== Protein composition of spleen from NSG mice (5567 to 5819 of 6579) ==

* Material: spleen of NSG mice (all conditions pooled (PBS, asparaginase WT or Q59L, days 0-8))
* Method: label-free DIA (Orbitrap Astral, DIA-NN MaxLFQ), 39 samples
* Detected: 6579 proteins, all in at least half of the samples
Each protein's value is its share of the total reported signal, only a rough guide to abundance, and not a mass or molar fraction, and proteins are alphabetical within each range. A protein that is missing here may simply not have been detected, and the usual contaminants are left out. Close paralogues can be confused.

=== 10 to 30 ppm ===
Acyl-CoA-binding domain-containing protein 6 (Acbd6) [Q9D061]; Disintegrin and metalloproteinase domain-containing protein 9 (Adam9) [Q61072]; Adenylate cyclase type 6 (Adcy6) [Q01341]; AFG1-like ATPase (Afg1l) [Q3V384]; 1-acyl-sn-glycerol-3-phosphate acyltransferase beta (Agpat2) [Q8K3K7]; Aldose reductase-related protein 2 (Akr1b8) [P45377]; Mitochondrial 10-formyltetrahydrofolate dehydrogenase (Aldh1l2) [Q8K009]; Alpha-ketoglutarate-dependent dioxygenase alkB homolog 3 (Alkbh3) [Q8K1E6]; Polyunsaturated fatty acid 5-lipoxygenase (Alox5) [P48999]; Arf-GAP with Rho-GAP domain, ANK repeat and PH domain-containing protein 2 (Arap2) [Q8BZ05]; Rho GTPase-activating protein 10 (Arhgap10) [Q6Y5D8]; ADP-ribosylation factor-like protein 15 (Arl15) [Q8BGR6]; Ankyrin repeat and SOCS box protein 2 (Asb2) [Q8K0L0]; Activating transcription factor 7-interacting protein 1 (Atf7ip) [Q7TT18]; ATP synthase mitochondrial F1 complex assembly factor 2 (Atpaf2) [Q91YY4]; Aurora kinase A (Aurka) [P97477]; BCL11 transcription factor A (Bcl11a) [Q9QYE3]; Apoptosis regulator Bcl-2 (Bcl2) [P10417]; Bridging integrator 3 (Bin3) [Q9JI08]; Butyrophilin-like protein 10 (Btnl10) [Q9JK39]; Complement C1r-A subcomponent (C1ra) [Q8CG16]; Splicing factor Cactin (Cactin) [Q9CS00]; Calcium homeostasis modulator protein 2 (Calhm2) [Q8VEC4]; Adenylyl cyclase-associated protein 2 (Cap2) [Q9CYT6]; Cyclin-K (Ccnk) [O88874].
CMRF35-like molecule 8 (Cd300a) [Q6SJQ0]; CD63 antigen (Cd63) [P41731]; Cell division control protein 6 homolog (Cdc6) [O89033]; Cyclin-dependent kinase 12 (Cdk12) [Q14AX6]; Cyclin-dependent kinase 14 (Cdk14) [O35495]; CDKN2AIP N-terminal-like protein (Cdkn2aipnl) [Q9D211]; Centrosomal protein of 85 kDa (Cep85) [Q8BMK0]; Chitotriosidase-1 (Chit1) [Q9D7Q1]; Claudin domain-containing protein 1 (Cldnd1) [Q9CQX5]; CCR4-NOT transcription complex subunit 11 (Cnot11) [Q9CWN7]; NADPH-dependent 3-demethoxyubiquinone 3-hydroxylase, mitochondrial (Coq7) [P97478]; Cytochrome c oxidase assembly protein COX20, mitochondrial (Cox20) [Q9D7J4]; CBP80/20-dependent translation initiation factor (Ctif) [Q6PEE2]; Cortactin-binding protein 2 (Cttnbp2) [B9EJA2]; Cytochrome P450 2S1 (Cyp2s1) [Q9DBX6]; Cytochrome P450 4F3 (Cyp4f3) [Q99N16]; Protocadherin-16 (Dchs1) [E9PVD3]; Probable ATP-dependent RNA helicase DDX10 (Ddx10) [Q80Y44]; DNA fragmentation factor subunit alpha (Dffa) [O54786]; Polyprenol dehydrogenase (Dhrsx) [Q8VBZ0]; Disks large homolog 2 (Dlg2) [Q91XM9]; Segment polarity protein dishevelled homolog DVL-2 (Dvl2) [Q60838]; Protein ecdysoneless homolog (Ecd) [Q9CS74]; EEF1A lysine methyltransferase 1 (Eef1akmt1) [Q9CY45]; Histone-lysine N-methyltransferase EHMT2 (Ehmt2) [Q9Z148].
Eukaryotic translation initiation factor 2-alpha kinase 3 (Eif2ak3) [Q9Z2B5]; Elastin (Eln) [P54320]; EMILIN-2 (Emilin2) [Q8K482]; Ectonucleotide pyrophosphatase/phosphodiesterase family member 5 (Enpp5) [Q9EQG7]; Endoplasmic reticulum-Golgi intermediate compartment protein 3 (Ergic3) [Q9CQE7]; Exosome complex component CSL4 (Exosc1) [Q9DAA6]; Protein phosphatase EYA3 (Eya3) [P97480]; Fatty acid-binding protein, brain (Fabp7) [P51880]; Protein FAM107B (Fam107b) [Q3TGF2]; Protein FAM76A (Fam76a) [Q922G2]; Fanconi anemia group I protein homolog (Fanci) [Q8K368]; FAST kinase domain-containing protein 2, mitochondrial (Fastkd2) [Q922E6]; F-box and leucine-rich repeat protein 18 (Fbxl18) [E9PYR1]; FYVE, RhoGEF and PH domain-containing protein 4 (Fgd4) [Q91ZT5]; Fibroblast growth factor 2 (Fgf2) [P15655]; Folylpolyglutamate synthase, mitochondrial (Fpgs) [P48760]; UAP56-interacting factor (Fyttd1) [Q91Z49]; Intron Large complex component GCFC2 (Gcfc2) [Q8BKT3]; GDP-D-glucose phosphorylase 1 (Gdpgp1) [Q3TLS3]; Golgi reassembly-stacking protein 2 (Gorasp2) [Q99JX3]; G patch domain-containing protein 11 (Gpatch11) [Q3UFS4]; GPN-loop GTPase 1 (Gpn1) [Q8VCE2]; G protein-coupled receptor kinase 5 (Grk5) [Q8VEB1]; GrpE protein homolog 2, mitochondrial (Grpel2) [O88396]; H1.10 linker histone (H1f10) [A0A991ENW0].
Protein HIRA (Hira) [Q61666]; HIRA-interacting protein 3 (Hirip3) [Q8BLH7]; Hyccin (Hycc1) [Q6P9N1]; Huntingtin-interacting protein K (Hypk) [Q9CR41]; Intraflagellar transport protein 140 homolog (Ift140) [E9PY46]; Insulin-like growth factor-binding protein complex acid labile subunit (Igfals) [P70389]; L-amino-acid oxidase (Il4i1) [O09046]; U3 small nucleolar ribonucleoprotein protein IMP3 (Imp3) [Q921Y2]; IQ motif containing GTPase activating protein 3 (Iqgap3) [F8VQ29]; IQ motif and SEC7 domain-containing protein 2 (Iqsec2) [Q5DU25]; Interleukin-1 receptor-associated kinase 1 (Irak1) [Q62406]; Insulin receptor substrate 2 (Irs2) [P81122]; Integral membrane protein 2C (Itm2c) [Q91VK4]; Junctional cadherin 5-associated protein (Jcad) [Q5DTX6]; KN motif and ankyrin repeat domains 1 (Kank1) [E9Q238]; KAT8 regulatory NSL complex subunit 3 (Kansl3) [A2RSY1]; ER lumen protein-retaining receptor 1 (Kdelr1) [Q99JH8]; Dyslexia-associated protein KIAA0319-like protein (Kiaa0319l) [Q8K135]; Kinesin-like protein KIF23 (Kif23) [E9Q5G3]; Kin of IRRE-like protein 1 (Kirrel1) [Q80W68]; Kelch-like protein 22 (Klhl22) [Q99JN2]; Laminin subunit beta-1 (Lamb1) [P02469]; Phospholysine phosphohistidine inorganic pyrophosphate phosphatase (Lhpp) [Q9D7I5]; LIM domain kinase 1 (Limk1) [P53668]; Lysophospholipid acyltransferase LPCAT4 (Lpcat4) [Q6NVG1].
Volume-regulated anion channel subunit LRRC8D (Lrrc8d) [Q8BGR2]; Leucine-rich repeat flightless-interacting protein 2 (Lrrfip2) [Q91WK0]; Macoilin (Maco1) [Q7TQE6]; alpha-1,2-Mannosidase (Man1c1) [Q6NXK9]; Dual specificity mitogen-activated protein kinase kinase 5 (Map2k5) [Q9WVS7]; Microtubule-associated protein 6 (Map6) [Q7TSJ2]; MAP kinase-activated protein kinase 3 (Mapkapk3) [Q3UMW7]; MBT domain-containing protein 1 (Mbtd1) [Q6P5G3]; Multiple coagulation factor deficiency protein 2 homolog (Mcfd2) [Q8K5B2]; Myocyte-specific enhancer factor 2D (Mef2d) [Q63943]; Major facilitator superfamily domain-containing protein 3 (Mfsd3) [Q5U419]; Alpha-1,6-mannosyl-glycoprotein 2-beta-N-acetylglucosaminyltransferase (Mgat2) [Q921V5]; Methylated-DNA--protein-cysteine methyltransferase (Mgmt) [P26187]; Myeloid leukemia factor 2 (Mlf2) [Q99KX1]; MOB kinase activator 3A (Mob3a) [Q8BSU7]; MOB-like protein phocein (Mob4) [Q6PEB6]; Motile sperm domain-containing protein 3 (Mospd3) [Q8BGG6]; Large ribosomal subunit protein mL48 (Mrpl48) [Q8JZS9]; Small ribosomal subunit protein uS11m (Mrps11) [Q9DCA2]; Small ribosomal subunit protein mS35 (Mrps35) [Q8BJZ4]; Methionine-R-sulfoxide reductase B3, mitochondrial (Msrb3) [Q8BU85]; NGFI-A-binding protein 2 (Nab2) [Q61127]; Nuclear distribution protein nudE-like 1 (Ndel1) [Q9ERR1]; N-terminal EF-hand calcium-binding protein 1 (Necab1) [Q8BG18]; Nectin-2 (Nectin2) [P32507].
Nuclear envelope integral membrane protein 1 (Nemp1) [Q6ZQE4]; Nuclear factor of activated T-cells, cytoplasmic 1 (Nfatc1) [O88942]; Nuclear factor related to kappa-B-binding protein (Nfrkb) [Q6PIJ4]; Nuclear transcription factor Y subunit gamma (Nfyc) [P70353]; NF-kappa-B-repressing factor (Nkrf) [Q8BY02]; NACHT, LRR and PYD domains-containing protein 1a (Nlrp1a) [Q2LKU9]; Nicotinamide/nicotinic acid mononucleotide adenylyltransferase 1 (Nmnat1) [Q9EPA7]; Nuclear receptor-binding factor 2 (Nrbf2) [Q8VCQ3]; Histone-lysine N-methyltransferase NSD2 (Nsd2) [Q8BVE8]; 2'-5'-oligoadenylate synthase-like protein 2 (Oasl2) [Q9Z2F2]; Oligophrenin-1 (Ophn1) [Q99J31]; Oxysterol-binding protein 2 (Osbp2) [Q5QNQ6]; Paralemmin-3 (Palm3) [A2TJV2]; Protocadherin gamma A11 (Pcdhga11) [Q91XY8]; Protocadherin gamma-C3 (Pcdhgc3) [Q91XX1]; Peroxisomal membrane protein PEX16 (Pex16) [Q91XC9]; Pyridoxal phosphate phosphatase PHOSPHO2 (Phospho2) [Q9D9M5]; Polycystin-2 (Pkd2) [O35245]; Secretory phospholipase A2 receptor (Pla2r1) [Q62028]; Pleckstrin homology domain-containing family M member 2 (Plekhm2) [Q80TQ5]; Phospholipid phosphatase 1 (Plpp1) [Q61469]; Polyisoprenoid diphosphate/phosphate phosphohydrolase PLPP6 (Plpp6) [Q9D4F2]; Phospholipid scramblase 4 (Plscr4) [P58196]; Plexin domain-containing protein 1 (Plxdc1) [Q91ZV7]; Plexin domain-containing protein 2 (Plxdc2) [Q9DC11].
Podocan (Podn) [Q7TQ62]; DNA-directed RNA polymerase subunit (Polr3a) [B2RXC6]; Neurabin-1 (Ppp1r9a) [Q7TN74]; Calcineurin subunit B type 1 (Ppp3r1) [Q63810]; Prolyl endopeptidase-like (Prepl) [Q8C167]; Phosphatidylinositol 3,4,5-trisphosphate-dependent Rac exchanger 2 protein (Prex2) [Q3LAC4]; 5'-AMP-activated protein kinase subunit beta-2 (Prkab2) [Q6PAM0]; 5'-AMP-activated protein kinase subunit gamma-2 (Prkag2) [Q91WG5]; Proline and serine-rich protein 2 (Proser2) [Q8C5R2]; Mast cell protease-11 (Prss34) [Q80UR4]; Phosphatidylglycerophosphatase and protein-tyrosine phosphatase 1 (Ptpmt1) [Q66GT5]; Receptor-type tyrosine-protein phosphatase beta (Ptprb) [B2RU80]; Receptor-type tyrosine-protein phosphatase kappa (Ptprk) [P35822]; Receptor-type tyrosine-protein phosphatase S (Ptprs) [B0V2N1]; Uncharacterized protein KIAA1143 homolog (Q8K039); Ras-related protein Rab-6B (Rab6b) [P61294]; Rap guanine nucleotide exchange factor (GEF) 6 (Rapgef6) [Q5NCJ0]; RB1-inducible coiled-coil protein 1 (Rb1cc1) [Q9ESK9]; RNA-binding protein 47 (Rbm47) [Q91WT8]; Receptor expression-enhancing protein 3 (Reep3) [Q99KK1]; RalBP1-associated Eps domain-containing protein 2 (Reps2) [Q80XA6]; Required for excision 1-B domain-containing protein (Rex1bd) [Q9CYZ6]; Inactive rhomboid protein 2 (Rhbdf2) [Q80WQ6]; Ring finger protein 113A2 (Rnf113a2) [Q14B01]; E3 ubiquitin-protein ligase RNF181 (Rnf181) [Q9CY62].
GTP-binding protein RAD (Rrad) [O88667]; Reticulon-2 (Rtn2) [O70622]; Protein Smaug homolog 2 (Samd4b) [Q80XS6]; Scinderin (Scin) [Q60604]; Protein-associating with the carboxyl-terminal domain of ezrin (Scyl3) [Q9DBQ7]; Selenoprotein M (Selenom) [Q8VHC3]; Serine protease inhibitor A3M (Serpina3m) [Q03734]; Thyroxine-binding globulin (Serpina7) [P61939]; Splicing factor 3B subunit 5 (Sf3b5) [Q923D4]; Vesicle transport protein SFT2B (Sft2d2) [Q8VD57]; SH2B adapter protein 1 (Sh2b1) [Q91ZM2]; SH3 domain-binding protein 4 (Sh3bp4) [Q921I6]; Serine/threonine-protein kinase SIK2 (Sik2) [Q8CFH6]; Tyrosine-protein phosphatase non-receptor type substrate 1 (Sirpb1c) [K7N6K7]; NAD-dependent protein deacylase sirtuin-5, mitochondrial (Sirt5) [Q8K2C6]; CMP-sialic acid transporter (Slc35a1) [Q61420]; Solute carrier family 37 (Glucose-6-phosphate transporter), member 4 (Slc37a4) [Q9D1F9]; Sodium-coupled neutral amino acid transporter 7 (Slc38a7) [Q8BWH0]; Large neutral amino acids transporter small subunit 4 (Slc43a2) [Q8CGA3]; Sodium-dependent serotonin transporter (Slc6a4) [Q60857]; Sodium/hydrogen exchanger 6 (Slc9a6) [A1L3P4]; Schlafen family member 1 (Slfn1) [Q9Z0I7]; Schlafen family member 9 (Slfn9) [B1ARD6]; Structural maintenance of chromosomes protein 6 (Smc6) [Q924W5]; Nonsense-mediated mRNA decay factor SMG5 (Smg5) [Q6ZPY2].
SPARC-related modular calcium-binding protein 2 (Smoc2) [Q8CD91]; Sphingomyelin phosphodiesterase (Smpd1) [Q04519]; Sorting nexin-14 (Snx14) [Q8BHY8]; Sperm-associated antigen 5 (Spag5) [Q7TME2]; Snf2-related CREBBP activator protein (Srcap) [A0A087WQ44]; SLIT-ROBO Rho GTPase-activating protein 3 (Srgap3) [Q812A2]; Serine racemase (Srr) [Q9QZX7]; Protein phosphatase Slingshot homolog 2 (Ssh2) [Q5SW75]; CMP-N-acetylneuraminate-beta-galactosamide-alpha-2,3-sialyltransferase 4 (St3gal4) [Q91Y74]; Lactosylceramide alpha-2,3-sialyltransferase (St3gal5) [O88829]; Starch-binding domain-containing protein 1 (Stbd1) [Q8C7E7]; Serine/threonine-protein kinase 11-interacting protein (Stk11ip) [Q3TAA7]; Sin3 histone deacetylase corepressor complex component SDS3 (Suds3) [Q8BR65]; Small VCP/p97-interacting protein (Svip) [Q3UZP4]; Pre-mRNA-splicing factor SYF2 (Syf2) [Q9D198]; Transcription initiation factor TFIID subunit 2 (Taf2) [Q8C176]; Protein TANC2 (Tanc2) [A2A690]; Serine/threonine-protein kinase TAO2 (Taok2) [Q6ZQ29]; Protein TASOR (Tasor) [Q69ZR9]; TBC1 domain family member 8 (Tbc1d8) [Q9Z1A9]; THAP domain-containing protein 11 (Thap11) [Q9JJD0]; Mitochondrial import inner membrane translocase subunit Tim29 (Timm29) [Q8BGX2]; TLC domain-containing protein 4 (Tlcd4) [Q8CGF5]; Protein TMED8 (Tmed8) [Q3UHI4]; Transmembrane protein 106A (Tmem106a) [Q8VC04].
Transmembrane protein 106B (Tmem106b) [Q80X71]; Transmembrane protein 186 (Tmem186) [Q9CR76]; Transmembrane protein 192 (Tmem192) [Q9CXT7]; Tryptase beta-2 (Tpsb2) [P21845]; Tripartite motif-containing protein 26 (Trim26) [Q99PN3]; Activating signal cointegrator 1 (Trip4) [Q9QXN3]; tRNA-splicing endonuclease subunit Sen2 (Tsen2) [Q6P7W5]; Tetratricopeptide repeat protein 4 (Ttc4) [Q8R3H9]; Tubby-related protein 3 (Tulp3) [O88413]; UBX domain-containing protein 4 (Ubxn4) [Q8VCH8]; Serine/threonine-protein kinase ULK3 (Ulk3) [Q3U3Q1]; URB2 ribosome biogenesis 2 homolog (S. cerevisiae) (Urb2) [E9Q7L1]; Ubiquitin carboxyl-terminal hydrolase 16 (Usp16) [Q99LG0]; U3 small nucleolar RNA-associated protein 15 homolog (Utp15) [Q8C7V3]; U3 small nucleolar RNA-associated protein 25 homolog (Utp25) [Q8BTT6]; U3 small nucleolar RNA-associated protein 4 homolog (Utp4) [Q8R2N2]; Protein N-lysine methyltransferase METTL21D (Vcpkmt) [Q8C436]; Vacuolar ATPase assembly protein VMA12 (Vma12) [Q5SYH2]; Vacuolar protein sorting-associated protein 37B (Vps37b) [Q8R0J7]; WD repeat-containing protein 20 (Wdr20) [Q3UWE6]; WD repeat-containing protein 47 (Wdr47) [Q8CGF6]; WD repeat-containing protein 76 (Wdr76) [A6PWY4]; DNA repair protein XRCC4 (Xrcc4) [Q924T3]; Splicing factor YJU2 (Yju2) [Q9D6J3]; Zinc finger C2HC domain-containing protein 1A (Zc2hc1a) [Q8BJH1].
Zinc finger TRAF-type-containing protein 1 (Zftraf1) [P0DW87]; Zinc finger FYVE domain-containing protein 26 (Zfyve26) [Q5DU37]; Zinc finger MYM-type protein 4 (Zmym4) [A2A791].